MSN (Moesin), Homo sapiens (entries 1 to 269 of 1619)

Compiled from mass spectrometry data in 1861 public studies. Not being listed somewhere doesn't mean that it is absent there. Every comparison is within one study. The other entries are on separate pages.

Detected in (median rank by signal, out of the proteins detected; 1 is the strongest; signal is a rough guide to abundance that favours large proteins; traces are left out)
- U1 cells (Homo sapiens with Human immunodeficiency virus 1); rank 6 of 6400 (1 study)
- KBM-7 cells; rank 8 of 7500 (1 study)
- OCI cells; rank 6 of 2900 (1 study)
- HLE-B3 cells; rank 8 of 4600 (1 study)
- iPSC-derived astrocytes (Homo sapiens with JC polyomavirus); rank 11 of 7600 (1 study)
- HMy2.C1R cells; rank 12 of 7700 (1 study)
- SET-2 cells; rank 13 of 5900 (1 study)
- CD34+ hematopoietic stem/progenitor cells; rank 15 of 7000 (1 study)
- dermal lymphatic endothelial cells; rank 14 of 4600 (1 study)
- H441 cells; rank 18 of 7600 (3 studies, 7 to 71)
- TIG-3 cells; rank 17 of 6700 (1 study)
- SKM-1 cells; rank 17 of 6000 (1 study)
- MRC-5 cells (Homo sapiens with Simian adenovirus Y25 with Severe acute respiratory syndrome coronavirus 2); rank 17 of 5900 (1 study)
- CD4+CCR6+ T cells; rank 17 of 5000 (1 study)
- U-937 cells; rank 18 of 4900 (7 studies, 6 to 27)
- OCI-AML3 cells; rank 17 of 4300 (3 studies, 11 to 42)
- SaOS-2 cells; rank 22 of 7000 (1 study)
- bone marrow stromal stem cells; rank 16 of 3700 (1 study)
- naive T cells; rank 20 of 5400 (1 study)
- WI-38 cells; rank 14 of 2500 (1 study)
- limbal epithelial stem cells; rank 18 of 4100 (1 study)
- endothelial cells; rank 14 of 2700 (2 studies, 10 to 19)
- kidney tubular epithelial cells; rank 27 of 9200 (1 study)
- OCI-AML2 cells; rank 21 of 5200 (2 studies, 19 to 23)
- PL-21 cells; rank 22 of 5700 (1 study)
- lung microvascular endothelial cells; rank 20 of 4600 (1 study)
- CD3+ T cells; rank 17 of 3100 (1 study)
- MOLT-4 cells; rank 23 of 5600 (2 studies, 14 to 32)
- BxPC-3 cells; rank 16 of 2800 (4 studies, 11 to 39)
- 3D bone model; rank 18 of 3300 (1 study)
- MV4-11 cells; rank 26 of 6300 (6 studies, 10 to 200)
- Mono-Mac-6 cells; rank 25 of 6000 (1 study)
- OKF6/TERT1 cells; rank 21 of 4100 (1 study)
- EOL-1 cells; rank 25 of 5900 (1 study)
- metastatic tumor; rank 15 of 2100 (1 study)
- WM239A cells; rank 28 of 7200 (1 study)
- luminal progenitor cells; rank 26 of 5800 (1 study)
- conventional CD4+ T cells; rank 19 of 3000 (1 study)
- SIG-M5 cells; rank 27 of 5800 (1 study)
- skin-derived mast cells; rank 23 of 4100 (1 study)
- memory T cells; rank 27 of 5500 (1 study)
- internal thoracic artery endothelial cells; rank 20 of 3000 (1 study)
- HK-2 cells (Homo sapiens with Severe acute respiratory syndrome coronavirus 2); rank 24 of 4300 (1 study)
- NALM-6 cells; rank 33 of 8100 (1 study)
- HEL92.1.7 cells; rank 28 of 5800 (1 study)
- Ewing sarcoma cells; rank 32 of 7300 (1 study)
- LX-2 cells; rank 32 of 7300 (2 studies, 31 to 33)
- THP-1 cells (Homo sapiens with Mycobacterium marinum); rank 21 of 3100 (1 study)
- GSC456 glioblastoma stem cells; rank 32 of 7000 (1 study)
- SiHa cells (Homo sapiens with Human papillomavirus type 16); rank 24 of 3900 (1 study)
- metastatic pancreatic ductal adenocarcinoma tumor; rank 32 of 7000 (1 study)
- KG-1a cells; rank 30 of 6000 (1 study)
- kidney tubules; rank 28 of 5000 (1 study)
- UPMM3 cells; rank 23 of 3200 (1 study)
- induced regulatory T cells; rank 24 of 3500 (1 study)
- pancreatic neuroendocrine neoplasm; rank 34 of 7000 (1 study)
- bronchial epithelial cells (Homo sapiens with Severe acute respiratory syndrome coronavirus 2); rank 30 of 5400 (1 study)
- CD8+ CAR-T cells; rank 33 of 6400 (1 study)
- HSB-2 cells; rank 24 of 3300 (1 study)
- BT-549 cells; rank 32 of 5900 (4 studies, 11 to 100)
- ME-1 cells; rank 32 of 5800 (1 study)
- MM6 cells; rank 33 of 5900 (1 study)
- PLB-985 cells; rank 33 of 5900 (1 study)
- ECRF24 cells; rank 25 of 3300 (1 study)
- UM-UC-3 cells; rank 28 of 4100 (2 studies, 23 to 33)
- spleen; rank 25 of 3200 (1 study)
- SNU-423 cells; rank 36 of 6600 (1 study)
- CD4+ T cells; rank 23 of 2700 (5 studies, 6 to 350)
- UT-7 cells; rank 34 of 5900 (1 study)
- podocytes; rank 23 of 2700 (2 studies, 14 to 32)
- bronchial epithelial cells (Homo sapiens with Severe acute respiratory syndrome-related coronavirus); rank 33 of 5400 (1 study)
- KG-1 cells; rank 35 of 6000 (1 study)
- DKFZ-BT40 cells; rank 34 of 5600 (1 study)
- myoblasts (Homo sapiens with Zika virus); rank 26 of 3300 (1 study)
- MRC-5 cells; rank 27 of 3500 (3 studies, 16 to 52)
- Kasumi-1 cells; rank 31 of 4500 (3 studies, 19 to 42)
- NB4 cells; rank 32 of 4900 (2 studies, 26 to 39)
- regulatory T cells; rank 26 of 3100 (1 study)
- CD8+ T cell clones; rank 25 of 2800 (1 study)
- acute myeloid leukemia cells; rank 31 of 4300 (1 study)
- proximal tubular epithelial cells; rank 38 of 6400 (1 study)
- valve interstitial cells; rank 42 of 7600 (1 study)
- KMS-34 cells; rank 33 of 4700 (1 study)
- A-498 cells; rank 36 of 5300 (2 studies, 20 to 51)
- HFE145 cells; rank 24 of 2400 (1 study)
- bone marrow leukemic blasts; rank 23 of 2200 (1 study)
- activated CD4+ T cells; rank 29 of 3400 (1 study)
- pleura; rank 37 of 5500 (1 study)
- intermediate monocytes; rank 32 of 4100 (1 study)
- urothelial tumoroids; rank 31 of 3800 (1 study)
- HUVEC; rank 39 of 6000 (7 studies, 27 to 170)
- PNT1A cells; rank 37 of 5300 (1 study)
- urothelial tumor cells; rank 31 of 3700 (1 study)
- OCI-AML5 cells; rank 39 of 5900 (1 study)
- HL-60 cells; rank 34 of 4600 (6 studies, 13 to 300)
- bronchial epithelial cells; rank 31 of 3700 (3 studies, 20 to 200)
- LOUCY cells; rank 31 of 3600 (1 study)
- OSU-CLL cells; rank 15 of 840 (1 study)
- peripheral blood leukemia cells; rank 39 of 5600 (3 studies, 33 to 45)
- Jurkat cells; rank 37 of 5000 (20 studies, middle half 20 to 83)
- OECM-1 cells; rank 43 of 6700 (1 study)
- peripheral blood mononuclear cells; rank 41 of 5900 (5 studies, 6 to 100)
- fibroblasts (Homo sapiens with Murine respirovirus); rank 46 of 7300 (1 study)
- liver sinusoidal endothelial cells; rank 45 of 6800 (1 study)
- triple-negative breast cancer cells; rank 26 of 2300 (1 study)
- monocytes; rank 30 of 2900 (4 studies, 13 to 47)
- adipose tissue mast cells; rank 30 of 3000 (1 study)
- H226 cells; rank 31 of 3100 (1 study)
- microglia; rank 47 of 7200 (1 study)
- renal proximal tubular epithelial cells; rank 48 of 7500 (1 study)
- renal proximal tubular epithelial cells (Homo sapiens with BK polyomavirus); rank 48 of 7500 (1 study)
- umbilical cord blood; rank 26 of 2200 (1 study)
- AC16 cells (Homo sapiens with Severe acute respiratory syndrome coronavirus 2); rank 37 of 4400 (1 study)
- monocytes (Homo sapiens with Zika virus); rank 30 of 2800 (1 study)
- THP-1 macrophages; rank 32 of 3200 (11 studies, middle half 24 to 64)
- UPMM2 cells; rank 31 of 3000 (1 study)
- myoblasts; rank 30 of 2700 (2 studies, 28 to 31)
- macrophages; rank 35 of 3600 (2 studies, 24 to 46)
- PC-3 and PC-3M cells; rank 30 of 2600 (1 study)
- HFFF2 cells; rank 48 of 6700 (1 study)
- THP-1 cells (Homo sapiens with Semliki Forest virus); rank 42 of 4900 (1 study)
- THP-1 cells; rank 40 of 4400 (20 studies, middle half 27 to 62)
- MOLT-16 cells; rank 35 of 3400 (1 study)
- iPSC-derived retinal pigment epithelium; rank 53 of 7600 (1 study)
- KGN cells; rank 39 of 4100 (3 studies, 38 to 44)
- coronary artery endothelial cells; rank 39 of 3900 (4 studies, 16 to 66)
- P12-ICHIKAWA cells; rank 36 of 3300 (1 study)
- NCI-H838 cells; rank 35 of 3100 (1 study)
- fibroblasts (Homo sapiens with human cytomegalovirus); rank 51 of 6600 (1 study)
- NCI-H1975 cells; rank 47 of 5500 (2 studies, 37 to 57)
- aortic endothelial cells; rank 50 of 6100 (2 studies, 10 to 90)
- mammary epithelial and breast cancer cell lines; rank 42 of 4300 (1 study)
- T2 cells; rank 44 of 4700 (1 study)
- bladder cancer cell lines; rank 45 of 4900 (1 study)
- CCRF-CEM cells; rank 39 of 3600 (1 study)
- articular chondrocytes; rank 41 of 4000 (2 studies, 27 to 55)
- H1792 cells; rank 35 of 2900 (1 study)
- monocyte-derived dendritic cells; rank 30 of 2100 (1 study)
- retinal pigment epithelium; rank 55 of 7100 (1 study)
- mesangial cells; rank 54 of 6800 (1 study)
- umbilical vein endothelial cells; rank 42 of 4100 (6 studies, 19 to 110)
- HFFF2 cells (Homo sapiens with Human betaherpesvirus 5); rank 54 of 6800 (1 study)
- OPM-2 cells; rank 59 of 8100 (1 study)
- SCC61 cells; rank 38 of 3300 (1 study)
- ALL-SIL cells; rank 38 of 3300 (1 study)
- A549 cells (Homo sapiens with Simian adenovirus Y25 with Severe acute respiratory syndrome coronavirus 2); rank 53 of 6400 (1 study)
- U251 cells; rank 49 of 5400 (3 studies, 44 to 90)
- Patu-T cells; rank 35 of 2800 (1 study)
- oral squamous cell carcinoma; rank 45 of 4600 (1 study)
- kidney tubulointerstitium; rank 55 of 6800 (1 study)
- HCCLM3 cells; rank 51 of 5800 (1 study)
- gastric tumor tissue immune cells; rank 27 of 1600 (1 study)
- neutrophils; rank 36 of 2900 (5 studies, 15 to 78)
- peripheral blood leukocytes; rank 43 of 4100 (1 study)
- SD-1 cells; rank 51 of 5700 (1 study)
- RPTEC/TERT1 cells; rank 39 of 3300 (2 studies, 35 to 43)
- differentiated neural progenitor cells; rank 52 of 5900 (1 study)
- leukemic stem/progenitor cells; rank 60 of 7800 (1 study)
- Hs 578T cells; rank 51 of 5600 (2 studies, 42 to 60)
- OCI-Ly1 cells; rank 61 of 7900 (1 study)
- MEL202 R625G-DEG cells; rank 61 of 7900 (1 study)
- brain microvascular endothelial cells; rank 48 of 4900 (5 studies, 43 to 77)
- RPE1 cells; rank 38 of 3000 (6 studies, 25 to 74)
- iPSC-derived macrophages; rank 46 of 4500 (4 studies, 27 to 130)
- AML cells; rank 53 of 5800 (4 studies, 10 to 130)
- Hs 766T cells; rank 34 of 2400 (2 studies, 31 to 37)
- BLM cells; rank 61 of 7700 (1 study)
- naive B cells; rank 40 of 3300 (2 studies, 23 to 57)
- BJ-5ta cells; rank 56 of 6400 (1 study)
- peripheral blood AML blasts; rank 52 of 5500 (1 study)
- meibomian gland carcinoma cells; rank 43 of 3800 (1 study)
- skin mast cells; rank 38 of 2900 (1 study)
- keratinocytes; rank 45 of 4100 (6 studies, 32 to 61)
- bone marrow mesenchymal stromal cells; rank 49 of 4800 (2 studies, 30 to 68)
- pericytes; rank 57 of 6500 (1 study)
- Hs68 cells; rank 24 of 1200 (1 study)
- synovial fibroblasts; rank 33 of 2200 (3 studies, 24 to 230)
- foreskin fibroblasts; rank 39 of 3000 (3 studies, 26 to 45)
- RMG-1 cells; rank 36 of 2500 (1 study)
- bone marrow stromal cells; rank 38 of 2800 (2 studies, 12 to 64)
- placenta barrier model; rank 60 of 7000 (1 study)
- RS4;11 cells; rank 55 of 5800 (1 study)
- tumor; rank 58 of 6200 (1 study)
- low-density neutrophils; rank 42 of 3200 (1 study)
- lymphoblastoid cells; rank 44 of 3600 (2 studies, 36 to 53)
- MUTZ-3 cells; rank 48 of 4200 (1 study)
- SW480 and SW620 cells; rank 45 of 3700 (1 study)
- HFF-1 cells (Homo sapiens with Human betaherpesvirus 5); rank 53 of 5100 (1 study)
- A549-hACE2 cells; rank 61 of 6700 (1 study)
- liver microtissues; rank 27 of 1300 (1 study)
- MDA-MB-231 cells; rank 48 of 4100 (40 studies, middle half 30 to 89)
- bone marrow; rank 46 of 3800 (2 studies, 27 to 66)
- T cells; rank 46 of 3700 (7 studies, 31 to 110)
- skin fibroblasts; rank 48 of 3900 (10 studies, middle half 28 to 74)
- SF188 cells; rank 40 of 2800 (1 study)
- HFFF-TERT fibroblasts; rank 64 of 6900 (2 studies, 53 to 74)
- craniopharyngioma; rank 46 of 3600 (1 study)
- lung endothelial cells; rank 71 of 8500 (1 study)
- iPSC-derived microglia; rank 54 of 4800 (4 studies, 7 to 120)
- ML-2 cells; rank 59 of 5800 (1 study)
- alveoli; rank 29 of 1400 (1 study)
- SK-N-SH cells (Homo sapiens with Severe acute respiratory syndrome coronavirus 2); rank 53 of 4600 (1 study)
- pericytes (Homo sapiens with Human immunodeficiency virus 1 with Severe acute respiratory syndrome coronavirus 2); rank 63 of 6500 (1 study)
- A673 cells; rank 60 of 5900 (2 studies, 44 to 77)
- PEER cells; rank 46 of 3400 (1 study)
- low-grade serous ovarian cancer cells; rank 46 of 3400 (1 study)
- SKOV3-IP1 cells; rank 63 of 6300 (1 study)
- blood platelets; rank 40 of 2600 (4 studies, 20 to 75)
- EA.hy926 cells; rank 71 of 7900 (2 studies, 41 to 100)
- A549-hACE2 cells (Homo sapiens with Severe acute respiratory syndrome coronavirus 2); rank 66 of 6700 (1 study)
- U-87 MG cells; rank 58 of 5200 (4 studies, 15 to 81)
- CD8+ T cells; rank 37 of 2100 (5 studies, 12 to 60)
- kidney endothelial cells; rank 75 of 8500 (1 study)
- A549 cells (Homo sapiens with Human adenovirus C serotype 5); rank 61 of 5600 (1 study)
- mobilized peripheral blood CD34+ cells; rank 75 of 8300 (1 study)
- C-28/I2 cells; rank 51 of 3800 (1 study)
- thymus; rank 46 of 3100 (1 study)
- HMEC-1 cells; rank 48 of 3300 (1 study)
- HFFF-TERT fibroblasts (Homo sapiens with Vaccinia virus); rank 70 of 6900 (2 studies, 53 to 86)
- JeKo-1 cells; rank 62 of 5500 (1 study)
- epithelium overlying fibroblastic foci; rank 42 of 2500 (1 study)
- HFFF-TERT fibroblasts (Homo sapiens with Human betaherpesvirus 5); rank 70 of 7000 (2 studies, 43 to 97)
- LM2 cells; rank 72 of 7400 (1 study)
- pericytes (Homo sapiens with Severe acute respiratory syndrome coronavirus 2); rank 68 of 6500 (1 study)
- CD34+ bone marrow cells; rank 54 of 4100 (1 study)
- GAMG cells; rank 71 of 7000 (2 studies, 62 to 80)
- glomerulus; rank 35 of 1600 (6 studies, 29 to 62)
- C1R cells; rank 41 of 2200 (1 study)
- UPMD2 cells; rank 49 of 3200 (1 study)
- HFF-1 cells (Homo sapiens with Monkeypox virus); rank 48 of 3000 (1 study)
- brain endothelial cells; rank 81 of 8500 (1 study)
- BT40 cells; rank 60 of 4600 (1 study)
- cardiac endothelial cells; rank 81 of 8400 (1 study)
- stem cell-derived cerebral organoids; rank 66 of 5600 (1 study)
- synovial membrane; rank 74 of 7000 (1 study)
- blood outgrowth endothelial cells; rank 81 of 8300 (1 study)
- ovarian carcinoma; rank 59 of 4400 (1 study)
- DKFZ-BT66 cells; rank 68 of 5700 (1 study)
- vertebra; rank 68 of 5700 (1 study)
- AMO-1 cells; rank 56 of 3900 (2 studies, 41 to 72)
- RPMI-8226 cells; rank 63 of 4900 (3 studies, 61 to 350)
- embryoid bodies; rank 77 of 7200 (1 study)
- JJN-3 cells; rank 84 of 8400 (1 study)
- chronic lymphocytic leukemia cells; rank 57 of 3800 (3 studies, 26 to 110)
- SK-MEL-147 cells; rank 83 of 8000 (1 study)
- ERα-CALUX cells; rank 64 of 4700 (1 study)
- SW1990 cells; rank 78 of 7000 (1 study)
- PC-3 cells; rank 71 of 5800 (10 studies, middle half 45 to 88)
- hTERT-BJ-5ta fibroblasts; rank 45 of 2300 (1 study)
- ARPE-19 cells; rank 76 of 6600 (2 studies, 31 to 120)
- lung alveoli; rank 39 of 1700 (1 study)
- Ewing sarcoma xenograft tumors (Homo sapiens with Mus musculus); rank 71 of 5600 (1 study)
- placental villi; rank 54 of 3200 (1 study)
- uterine fluid; rank 47 of 2400 (1 study)
- hepatic stellate cells; rank 77 of 6400 (1 study)
- Ishikawa cells; rank 70 of 5400 (2 studies, 33 to 110)
- OV81.2 cells; rank 82 of 7200 (1 study)
- IMR-90 cells; rank 84 of 7500 (1 study)
- fibroblasts; rank 75 of 5700 (6 studies, 43 to 170)
- RCC4 cells; rank 79 of 6300 (1 study)
- A431/CCKBR cells; rank 59 of 3500 (1 study)
- U2OS cells; rank 69 of 4800 (20 studies, middle half 44 to 110)
- liver perfusate; rank 13 of 170 (1 study)
- endothelial colony forming cells; rank 91 of 8300 (1 study)
- gingival fibroblasts (Homo sapiens with Human alphaherpesvirus 1); rank 72 of 5200 (1 study)
- RD cells (Homo sapiens with Enterovirus A71); rank 51 of 2600 (1 study)
- liver endothelial cells; rank 92 of 8400 (1 study)
- MM.1S cells; rank 74 of 5400 (7 studies, 23 to 220)
- N/TERT keratinocytes; rank 69 of 4700 (1 study)